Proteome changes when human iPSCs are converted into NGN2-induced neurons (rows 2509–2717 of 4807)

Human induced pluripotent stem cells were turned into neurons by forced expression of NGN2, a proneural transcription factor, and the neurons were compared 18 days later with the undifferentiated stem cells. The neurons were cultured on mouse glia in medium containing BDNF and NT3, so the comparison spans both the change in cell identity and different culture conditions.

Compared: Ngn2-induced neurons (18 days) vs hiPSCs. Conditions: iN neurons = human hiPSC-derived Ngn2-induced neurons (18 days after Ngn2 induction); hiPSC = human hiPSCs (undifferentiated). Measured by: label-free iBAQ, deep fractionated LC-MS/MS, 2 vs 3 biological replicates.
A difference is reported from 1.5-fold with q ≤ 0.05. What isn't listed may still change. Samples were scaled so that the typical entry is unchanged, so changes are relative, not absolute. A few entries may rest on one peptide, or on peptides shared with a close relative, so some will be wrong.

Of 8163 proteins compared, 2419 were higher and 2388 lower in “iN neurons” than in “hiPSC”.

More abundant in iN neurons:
PDE4DIP: 4.7×, 2/2 agree, q=0.004; ACOX1: 4.7×, 2/2 agree, q=0.008; ZDHHC5: 4.7×, 2/2 agree, q=0.002; MTMR6: 4.7×, 2/2 agree, q=0.002; SAT2: 4.7×, 2/2 agree, q=0.01; PITPNM1: 4.7×, 2/2 agree, q=0.007; MAP4K5: 4.6×, 2/2 agree, q=0.004; ATP6V1B2: 4.6×, 2/2 agree, q=0.0001; SNX15: 4.6×, 2/2 agree, q=0.002; RIOK3: 4.6×, 2/2 agree, q=0.002; NHS: 4.6×, 2/2 agree, q=0.008; COX8A: 4.6×, 2/2 agree, q=0.05; PAQR9: 4.6×, 2/2 agree, q=0.009; RAB39B: 4.6×, 2/2 agree, q=0.03; PHETA1: 4.6×, 2/2 agree, q=0.01; TOMM40: 4.6×, 2/2 agree, q=0.0002; ARB2A: 4.6×, 2/2 agree, q=0.003; GAS2L3: 4.6×, 2/2 agree, q=0.01; CAMLG: 4.6×, 2/2 agree, q=0.004.
DDAH2: 4.6×, 2/2 agree, q=0.0002; ANKFY1: 4.5×, 2/2 agree, q=0.0003; KATNB1: 4.5×, 2/2 agree, q=0.004; TMEM192: 4.5×, 2/2 agree, q=0.006; ZFYVE1: 4.5×, 2/2 agree, q=0.002; HOXB6: 4.5×, 2/2 agree, q=0.04; VPS18: 4.5×, 2/2 agree, q=0.001; ACP2: 4.5×, 2/2 agree, q=0.0004; MICALL1: 4.5×, 2/2 agree, q=0.005; EXT1: 4.5×, 2/2 agree, q=0.02; FBXO45: 4.5×, 2/2 agree, q=0.02; GATM: 4.5×, 2/2 agree, q=0.0006; WDTC1: 4.5×, 2/2 agree, q=0.01; PRKRA: 4.5×, 2/2 agree, q=0.0005; FGD3: 4.5×, 2/2 agree, q=0.01; NUDT3: 4.5×, 2/2 agree, q=0.0002; CDC42BPB: 4.5×, 2/2 agree, q=0.0003; CASK: 4.5×, 2/2 agree, q=0.0003; HS6ST1: 4.5×, 2/2 agree, q=0.009.
SOWAHC: 4.5×, 2/2 agree, q=0.003; ABHD16A: 4.5×, 2/2 agree, q=0.002; OCRL: 4.5×, 2/2 agree, q=0.0002; UNK: 4.5×, 2/2 agree, q=0.005; SUCLA2: 4.4×, 2/2 agree, q=0.0001; TTYH3: 4.4×, 2/2 agree, q=0.02; RNASET2: 4.4×, 2/2 agree, q=0.009; RETREG3: 4.4×, 2/2 agree, q=0.004; PLGRKT: 4.4×, 2/2 agree, q=0.002; FAM131B: 4.4×, 2/2 agree, q=0.01; FAM110A: 4.4×, 2/2 agree, q=0.008; TP53I11: 4.4×, 2/2 agree, q=0.001; ANKIB1: 4.4×, 2/2 agree, q=0.01; VPS41: 4.4×, 2/2 agree, q=0.01; PRKAB2: 4.4×, 2/2 agree, q=0.03; TBC1D9B: 4.4×, 2/2 agree, q=0.003; CERS1: 4.4×, 2/2 agree, q=0.004; LIN7B: 4.4×, 2/2 agree, q=0.03; NRDE2: 4.4×, 2/2 agree, q=0.009.
CYTH2: 4.4×, 2/2 agree, q=0.02; OTULIN: 4.4×, 2/2 agree, q=0.005; ASAP2: 4.4×, 2/2 agree, q=0.008; FAM120C: 4.4×, 2/2 agree, q=0.003; INS-IGF2: 4.4×, 2/2 agree, q=0.04; TSC1: 4.4×, 2/2 agree, q=0.006; FAM193B: 4.4×, 2/2 agree, q=0.003; CPQ: 4.4×, 2/2 agree, q=0.04; POM121C: 4.3×, 2/2 agree, q=0.01; UQCRQ: 4.3×, 2/2 agree, q=0.01; DUSP3: 4.3×, 2/2 agree, q=0.0009; PI4KA: 4.3×, 2/2 agree, q=0.001; ACTR1A: 4.3×, 2/2 agree, q=0.0003; EXOC6: 4.3×, 2/2 agree, q=0.01; GNG12: 4.3×, 2/2 agree, q=0.001; ANGPTL4: 4.3×, 2/2 agree, q=0.02; FHL1: 4.3×, 2/2 agree, q=0.001; FRMPD4: 4.3×, 2/2 agree, q=0.02; NDUFA12: 4.3×, 2/2 agree, q=0.002.
AAK1: 4.3×, 2/2 agree, q=0.0003; S100A10: 4.3×, 2/2 agree, q=0.02; SLC25A22: 4.3×, 2/2 agree, q=0.0003; TSPAN5: 4.3×, 2/2 agree, q=0.01; SLITRK3: 4.3×, 2/2 agree, q=0.01; ERLEC1: 4.3×, 2/2 agree, q=0.005; SCCPDH: 4.3×, 2/2 agree, q=0.0004; SPRYD7: 4.3×, 2/2 agree, q=0.01; DIP2B: 4.3×, 2/2 agree, q=0.0002; CHN1: 4.3×, 2/2 agree, q=0.002; MTO1: 4.3×, 2/2 agree, q=0.005; CACNA1H: 4.2×, 2/2 agree, q=0.01; IFT70A: 4.2×, 2/2 agree, q=0.03; DHRS7: 4.2×, 2/2 agree, q=0.0008; VPS45: 4.2×, 2/2 agree, q=0.0003; BIN1: 4.2×, 2/2 agree, q=0.0007; ACADVL: 4.2×, 2/2 agree, q=0.003; SUGP2: 4.2×, 2/2 agree, q=0.001; FAM219A: 4.2×, 2/2 agree, q=0.02.
CAMSAP3: 4.2×, 2/2 agree, q=0.001; NECTIN1: 4.2×, 2/2 agree, q=0.004; PIKFYVE: 4.2×, 2/2 agree, q=0.01; RBMX2: 4.2×, 2/2 agree, q=0.01; CFAP36: 4.2×, 2/2 agree, q=0.04; OXCT1: 4.2×, 2/2 agree, q=0.0004; ARHGAP5: 4.2×, 2/2 agree, q=0.0007; RALGAPB: 4.2×, 2/2 agree, q=0.01; DYNC1H1: 4.2×, 2/2 agree, q=9e-05; VPS13D: 4.2×, 2/2 agree, q=0.004.

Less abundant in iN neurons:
FBH1: 3.3×, 2/2 agree, q=0.03; NUBP1: 3.3×, 2/2 agree, q=0.002; GOLPH3: 3.3×, 2/2 agree, q=0.004; RPL9: 3.3×, 2/2 agree, q=0.0001; ANKRD30A: 3.2×, 2/2 agree, q=0.004; UBR7: 3.2×, 2/2 agree, q=0.02; NOL11: 3.2×, 2/2 agree, q=0.0009; EHMT1: 3.2×, 2/2 agree, q=0.003; NACC1: 3.2×, 2/2 agree, q=0.002; ICMT: 3.2×, 2/2 agree, q=0.01; MRPL32: 3.2×, 2/2 agree, q=0.007; ENOSF1: 3.2×, 2/2 agree, q=0.03; ADSS2: 3.2×, 2/2 agree, q=0.0006; GPX8: 3.2×, 2/2 agree, q=0.002; TM7SF3: 3.2×, 2/2 agree, q=0.01; HOOK1: 3.2×, 2/2 agree, q=0.002; IER3IP1: 3.2×, 2/2 agree, q=0.001.
NUP88: 3.2×, 2/2 agree, q=0.0009; RNF169: 3.2×, 2/2 agree, q=0.02; UNC80: 3.2×, 2/2 agree, q=0.01; PGAP6: 3.2×, 2/2 agree, q=0.01; PKP4: 3.2×, 2/2 agree, q=0.005; UCK2: 3.2×, 2/2 agree, q=0.003; BACC1: 3.2×, 2/2 agree, q=0.002; SMYD4: 3.2×, 2/2 agree, q=0.005; PIK3C2A: 3.2×, 2/2 agree, q=0.0007; GFPT1: 3.2×, 2/2 agree, q=0.0006; GOLM1: 3.2×, 2/2 agree, q=0.0002; UQCRH: 3.2×, 2/2 agree, q=0.0009; SCO1: 3.2×, 2/2 agree, q=0.001; SPIN2A: 3.2×, 2/2 agree, q=0.03; MED15: 3.1×, 2/2 agree, q=0.004; COA7: 3.1×, 2/2 agree, q=0.0005; SNW1: 3.1×, 2/2 agree, q=0.0003.
TTC38: 3.1×, 2/2 agree, q=0.005; TRABD: 3.1×, 2/2 agree, q=0.01; ZBTB33: 3.1×, 2/2 agree, q=0.02; PYCR1: 3.1×, 2/2 agree, q=0.003; DNAJC8: 3.1×, 2/2 agree, q=0.005; DDX42: 3.1×, 2/2 agree, q=0.0008; RNF114: 3.1×, 2/2 agree, q=0.001; EXOSC6: 3.1×, 2/2 agree, q=0.003; RBBP4: 3.1×, 2/2 agree, q=0.0006; RPL38: 3.1×, 2/2 agree, q=0.0005; ORC4: 3.1×, 2/2 agree, q=0.001; PMM2: 3.1×, 2/2 agree, q=0.002; LOXL2: 3.1×, 2/2 agree, q=0.005; BMS1: 3.1×, 2/2 agree, q=0.002; MPHOSPH6: 3.1×, 2/2 agree, q=0.004; RPLP0: 3.1×, 2/2 agree, q=0.0006; PARP1: 3.1×, 2/2 agree, q=0.0002.
LNX2: 3.1×, 2/2 agree, q=0.02; RNF126: 3.1×, 2/2 agree, q=0.005; CD320: 3.1×, 2/2 agree, q=0.03; LUM: 3.1×, 2/2 agree, q=0.03; EIF3I: 3.1×, 2/2 agree, q=0.0004; PFAS: 3.1×, 2/2 agree, q=0.0005; ZNHIT6: 3.1×, 2/2 agree, q=0.005; IQGAP3: 3.1×, 2/2 agree, q=0.006; BCKDHB: 3.1×, 2/2 agree, q=0.005; RPL13A: 3.1×, 2/2 agree, q=0.005; SF3A3: 3.1×, 2/2 agree, q=0.003; SARNP: 3.1×, 2/2 agree, q=0.0003; SALL1: 3.1×, 2/2 agree, q=0.006; PCM1: 3.1×, 2/2 agree, q=0.0008; CCDC137: 3.1×, 2/2 agree, q=0.003; TERF1: 3.1×, 2/2 agree, q=0.03; EIF1: 3.1×, 2/2 agree, q=0.001.
GPKOW: 3.1×, 2/2 agree, q=0.001; EIF6: 3.1×, 2/2 agree, q=0.0008; CYP2J2: 3.1×, 2/2 agree, q=0.03; PYGO2: 3.1×, 2/2 agree, q=0.04; ARID3A: 3.1×, 2/2 agree, q=0.02; QSER1: 3.1×, 2/2 agree, q=0.003; NVL: 3×, 2/2 agree, q=0.002; GTF2F1: 3×, 2/2 agree, q=0.002; IWS1: 3×, 2/2 agree, q=0.0006; DIS3: 3×, 2/2 agree, q=0.0007; POLR1D: 3×, 2/2 agree, q=0.01; CUL4A: 3×, 2/2 agree, q=0.0009; RPA2: 3×, 2/2 agree, q=0.002; VKORC1: 3×, 2/2 agree, q=0.01; GATB: 3×, 2/2 agree, q=0.01; MDFIC: 3×, 2/2 agree, q=0.03; KANK1: 3×, 2/2 agree, q=0.01.
POLR2C: 3×, 2/2 agree, q=0.0009; ZNF93: 3×, 2/2 agree, q=0.007; GCSH: 3×, 2/2 agree, q=0.01; SP1: 3×, 2/2 agree, q=0.03; HSPA14: 3×, 2/2 agree, q=0.003; SURF2: 3×, 2/2 agree, q=0.007; NAA50: 3×, 2/2 agree, q=0.001; EYA2: 3×, 2/2 agree, q=0.03; MAGED2: 3×, 2/2 agree, q=0.002; RPL26: 3×, 2/2 agree, q=0.002; PYCR2: 3×, 2/2 agree, q=0.0004; UBP1: 3×, 2/2 agree, q=0.005; TAF10: 3×, 2/2 agree, q=0.005; FNDC3B: 3×, 2/2 agree, q=0.006; DDX31: 3×, 2/2 agree, q=0.01; PHF6: 3×, 2/2 agree, q=0.001; PTCD2: 3×, 2/2 agree, q=0.02.
MEAF6: 3×, 2/2 agree, q=0.02; POLR2E: 3×, 2/2 agree, q=0.008.